B1150F11.18-1, S-formylglutathione hydrolase in Oryza sativa

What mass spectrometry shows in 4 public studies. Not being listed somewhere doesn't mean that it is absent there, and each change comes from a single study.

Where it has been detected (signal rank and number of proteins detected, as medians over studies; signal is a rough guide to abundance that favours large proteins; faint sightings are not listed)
leaf [rank 920 of 7700 (2 studies, 590 to 1300)]
seed [rank 920 of 6000 (1 study)]
seedling [rank 920 of 4200 (1 study)]
cultured cells [rank 780 of 1900 (1 study)]

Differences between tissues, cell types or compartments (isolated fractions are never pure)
Oryza sativa; seed vs leaf: 1.7-fold higher (n=3)